CTSA – Carboxypeptidase, Chlorocebus sabaeus [A0A0D9RQ15]

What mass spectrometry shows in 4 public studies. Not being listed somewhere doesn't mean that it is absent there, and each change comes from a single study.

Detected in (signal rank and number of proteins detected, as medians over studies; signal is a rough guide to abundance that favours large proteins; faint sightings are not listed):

- Vero E6 cells | no. 1600 of 5100 (2 studies, 950 to 2300)
- COS-7 cells | no. 2100 of 7900 (1 study)
- Vero E6 cells (Chlorocebus sabaeus with Severe acute respiratory syndrome coronavirus 2) | no. 2000 of 5300 (2 studies, 1500 to 2500)

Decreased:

- SARS-CoV-2 infection (24 h) vs mock [Vero E6 African green monkey kidney cells]: 1.9-fold (n=3)